Retinal

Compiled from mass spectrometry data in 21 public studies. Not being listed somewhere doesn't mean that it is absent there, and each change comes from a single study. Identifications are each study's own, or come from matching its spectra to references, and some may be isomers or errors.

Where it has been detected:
- blood plasma (Homo sapiens): 7 studies
- blood plasma (Mus musculus): 3 studies
- blood serum (Homo sapiens): 1 study
- amniotic fluid (Homo sapiens): 1 study
- esophagus (Homo sapiens): 1 study
- small intestinal content (Mus musculus): 1 study
- blood plasma (Mus musculus with Plasmodium chabaudi): 1 study
- blood serum (Mus musculus): 1 study
- feces (Mus musculus): 1 study
- lung tumor-derived cell lines (Mus musculus): 1 study
- blood plasma (Rattus norvegicus): 1 study
- tadpole (Xenopus tropicalis): 1 study
- whole tadpole (Xenopus tropicalis): 1 study
- open ocean surface seawater (microbial community): 1 study

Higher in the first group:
- albiflorin vs saline, in chronically stressed rats, in plasma of adult male Sprague-Dawley rats: 1.6× (n=8)
- grain-based chow vs low-fiber purified diet, both with anti-PD-1, in feces of female C57BL/6J mice bearing subcutaneous tumors: 2.8× (n=6)

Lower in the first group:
- malnourished diet vs control isocaloric diet, in small intestinal fecal contents from female C57BL/6 mice: 9.1× (n=4)